== seh1l, Nucleoporin SEH1, Danio rerio ==

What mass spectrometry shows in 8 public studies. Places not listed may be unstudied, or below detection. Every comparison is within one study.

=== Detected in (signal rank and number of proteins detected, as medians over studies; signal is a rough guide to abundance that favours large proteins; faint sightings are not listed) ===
retina [rank 490 of 1300 (1 study)]
embryo [rank 1600 of 5700 (2 studies, 960 to 2300)]
sperm [rank 2100 of 4700 (1 study)]
ventricle [rank 2500 of 5000 (1 study)]
atrium [rank 2800 of 5300 (1 study)]
PAC2 cells [rank 3100 of 6400 (1 study)]
larva [rank 3200 of 6000 (1 study)]
larval trunk [rank 3400 of 5700 (1 study)]